Danio rerio ctsz Cathepsin Z

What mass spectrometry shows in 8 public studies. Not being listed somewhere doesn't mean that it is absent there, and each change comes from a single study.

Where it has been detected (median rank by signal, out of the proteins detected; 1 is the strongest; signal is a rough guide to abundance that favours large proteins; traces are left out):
endothelial cells	rank 620 of 2000 (1 study)
PAC2 cells	rank 1300 of 6400 (1 study)
larval trunk	rank 1300 of 5700 (1 study)
embryo	rank 840 of 1500 (1 study)
larva	rank 1800 of 6000 (1 study)
gastrointestinal tract	rank 980 of 1700 (1 study)
liver	rank 2400 of 5200 (1 study)
sperm	rank 3000 of 4700 (1 study)

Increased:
day 14 (stationary phase) vs day 8 (exponential phase) [zebrafish PAC2 embryonic cell line cultured cells]: 1.7-fold (n=4)